Title: Proteins co-purifying with FLAG-tagged wild-type POLR3B versus empty FLAG vector 11 h after transfection of human HEK293 cells

This is one time point of a series that follows RNA polymerase III assembly as a newly made, tagged subunit joins its partners. HEK293 cells were transiently transfected with FLAG-tagged wild-type POLR3B, the second-largest Pol III subunit, or an empty FLAG vector. Cells were harvested 11 h later and anti-FLAG pull-downs were compared.

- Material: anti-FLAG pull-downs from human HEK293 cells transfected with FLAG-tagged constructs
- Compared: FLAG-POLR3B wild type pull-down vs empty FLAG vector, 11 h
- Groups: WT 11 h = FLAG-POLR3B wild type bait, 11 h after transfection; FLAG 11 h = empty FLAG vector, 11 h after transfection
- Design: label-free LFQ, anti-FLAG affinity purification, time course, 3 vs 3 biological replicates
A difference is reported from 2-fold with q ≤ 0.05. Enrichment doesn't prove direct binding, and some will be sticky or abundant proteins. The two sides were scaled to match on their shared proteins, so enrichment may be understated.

Of 604 proteins tested, 63 were enriched.

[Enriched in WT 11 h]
- POLR3B (DNA-directed RNA polymerase III subunit RPC2)	7900x, 3/3 agree
- HSPD1 (60 kDa heat shock protein, mitochondrial)	31x, 3/3 agree
- TUBA1A/TUBA3D/TUBA3C/… (Tubulin alpha-1A chain)	16x, 3/3 agree
- TUFM (Elongation factor Tu, mitochondrial)	14x, 3/3 agree
- TUBB2B (Tubulin beta-2B chain)	14x, 3/3 agree
- TUBB (Tubulin beta chain)	13x, 3/3 agree
- TUBA1B/TUBA4A (Tubulin alpha-1B chain)	13x, 3/3 agree
- TUBB4B (Tubulin beta-4B chain)	12x, 3/3 agree
- AIFM1 (Apoptosis-inducing factor 1, mitochondrial)	10x, 3/3 agree
- BAG2 (BAG family molecular chaperone regulator 2)	10x, 3/3 agree
- TUBA1C (Tubulin alpha-1C chain)	9.9x, 3/3 agree
- HSPA8 (Heat shock cognate 71 kDa protein)	7.2x, 3/3 agree
- HSPA1B/HSPA1A (Heat shock 70 kDa protein 1B)	6.5x, 3/3 agree
- RCN2 (Reticulocalbin-2)	6.1x, 3/3 agree
- CLPX (ATP-dependent clpX-like chaperone, mitochondrial)	5.2x, 3/3 agree
- TUBB6 (Tubulin beta-6 chain)	5.1x, 3/3 agree
- DNAJA1 (DnaJ homolog subfamily A member 1)	5x, 3/3 agree
- DNAJA2 (DnaJ homolog subfamily A member 2)	4.8x, 3/3 agree
- POLDIP2 (Polymerase delta-interacting protein 2)	4.3x, 3/3 agree
- CALU (Calumenin)	3.7x, 3/3 agree
- NDUFA4 (Cytochrome c oxidase subunit NDUFA4)	3.6x, 3/3 agree
- VIM (Vimentin)	3.5x, 3/3 agree
- RPL24 (Large ribosomal subunit protein eL24)	3x, 3/3 agree
- HSPA9 (Stress-70 protein, mitochondrial)	2.9x, 3/3 agree
- TIMM8B (Mitochondrial import inner membrane translocase subunit Tim8 B)	2.8x, 3/3 agree
- TRIM28 (Transcription intermediary factor 1-beta)	2.8x, 3/3 agree
- RPS27A/UBA52/UBB/… (Ubiquitin-ribosomal protein eS31 fusion protein)	2.8x, 3/3 agree
- STIP1 (Stress-induced-phosphoprotein 1)	2.8x, 3/3 agree
- RPL4 (Large ribosomal subunit protein uL4)	2.7x, 3/3 agree
- POLR1D (DNA-directed RNA polymerases I and III subunit RPAC2)	2.7x, 3/3 agree
- RPL23 (Large ribosomal subunit protein uL14)	2.5x, 3/3 agree
- HSP90AA1 (Heat shock protein HSP 90-alpha)	2.5x, 3/3 agree
- RBMX (RNA-binding motif protein, X chromosome)	2.4x, 3/3 agree
- HSPA5 (Endoplasmic reticulum chaperone BiP)	2.4x, 3/3 agree
- RUVBL1 (RuvB-like 1)	2.4x, 3/3 agree
- RPL7A (Large ribosomal subunit protein eL8)	2.4x, 3/3 agree
- RCN1 (Reticulocalbin-1)	2.3x, 3/3 agree
- TPI1 (Triosephosphate isomerase)	2.3x, 3/3 agree
- UBA1 (Ubiquitin-like modifier-activating enzyme 1)	2.3x, 3/3 agree
- HNRNPF (Heterogeneous nuclear ribonucleoprotein F)	2.3x, 3/3 agree
- HSP90AB1 (Heat shock protein HSP 90-beta)	2.3x, 3/3 agree
- CKB (Creatine kinase B-type)	2.3x, 3/3 agree
- HSPE1 (10 kDa heat shock protein, mitochondrial)	2.2x, 3/3 agree
- RPL3 (Large ribosomal subunit protein uL3)	2.2x, 3/3 agree
- FASN (Fatty acid synthase)	2.1x, 3/3 agree
- LDHA (L-lactate dehydrogenase A chain)	2.1x, 3/3 agree
- NDUFS3 (NADH dehydrogenase [ubiquinone] iron-sulfur protein 3, mitochondrial)	2x, 3/3 agree
- RPL14 (Large ribosomal subunit protein eL14)	2x, 3/3 agree

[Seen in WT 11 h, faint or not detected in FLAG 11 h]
- SDHA (Succinate dehydrogenase [ubiquinone] flavoprotein subunit, mitochondrial)	3/3 replicates
- POLR2L (DNA-directed RNA polymerases I, II, and III subunit RPABC5)	3/3 replicates
- POLR3E (DNA-directed RNA polymerase III subunit RPC5)	3/3 replicates
- HECTD1 (E3 ubiquitin-protein ligase HECTD1)	3/3 replicates
- GPN1 (GPN-loop GTPase 1)	3/3 replicates
- MACF1 (Microtubule-actin cross-linking factor 1, isoforms 1/2/3/4/5)	3/3 replicates
- BRD9 (Bromodomain-containing protein 9)	3/3 replicates
- TUBB4A (Tubulin beta-4A chain)	3/3 replicates
- RPL8 (Large ribosomal subunit protein uL2)	3/3 replicates
- CCAR2 (Cell cycle and apoptosis regulator protein 2)	3/3 replicates
- POLR2B (DNA-directed RNA polymerase II subunit RPB2)	3/3 replicates
- TIMM50 (Mitochondrial import inner membrane translocase subunit TIM50)	3/3 replicates
- C9orf78 (Splicing factor C9orf78)	3/3 replicates
- ARL1 (ADP-ribosylation factor-like protein 1)	3/3 replicates
- TRIM32 (E3 ubiquitin-protein ligase TRIM32)	3/3 replicates

At this early stage, chaperones (HSP70, HSP60, BAG2, STIP1, DnaJ proteins) and tubulins dominate the bait-specific proteins. Pol III subunits POLR2L and POLR3E are detected with the bait, as is the assembly GTPase GPN1. Several mitochondrial proteins such as AIFM1, CLPX, TIMM8B and SDHA are probably nonspecific binders of the overexpressed bait.